== ZMO0609 Flagellar basal-body rod protein FlgG, Zymomonas mobilis ==

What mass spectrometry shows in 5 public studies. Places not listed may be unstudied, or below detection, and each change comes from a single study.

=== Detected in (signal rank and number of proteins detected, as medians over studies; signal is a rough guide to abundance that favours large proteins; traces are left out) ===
  cultured cells | rank 810 of 1500 (5 studies, 680 to 1100)

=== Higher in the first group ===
  minimal vs rich medium, anaerobic, growth phase [Zymomonas mobilis ZM4 cells grown in minimal medium with glucose vs Zymomonas mobilis ZM4 cells grown in rich medium with glucose]: 2-fold (n=3)
  minimal vs rich medium, anaerobic, stationary phase [Zymomonas mobilis ZM4 cells grown in minimal medium with glucose vs Zymomonas mobilis ZM4 cells grown in rich medium with glucose]: 1.7-fold (n=3)
  0.3 M ethanol vs untreated minimal medium [Zymomonas mobilis ZM4 cultures grown anaerobically]: 2-fold (n=3)

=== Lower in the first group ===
  oxygen exposure for 120 min vs anaerobic time zero [Zymomonas mobilis ZM4 cultures in minimal glucose medium]: 1.6-fold (n=3)
  cellobiose-adapted growth vs glucose growth [extracellular fraction (culture supernatant) of Zymomonas mobilis ZM4 expressing Caulobacter crescentus glycosyl hydrolase GH3]: 2.4-fold (n=3)
  25% hydrolysate vs minimal medium [Zymomonas mobilis ZM4 cultures grown anaerobically]: 2-fold (n=3)
  100% hydrolysate vs minimal medium [Zymomonas mobilis ZM4 cultures grown anaerobically]: 2.2-fold (n=3)
  0.1 M isobutanol vs untreated minimal medium [Zymomonas mobilis ZM4 cultures grown anaerobically]: 1.7-fold (n=4)
  0.15 M isobutanol vs untreated minimal medium [Zymomonas mobilis ZM4 cultures grown anaerobically]: 6.1-fold (n=4)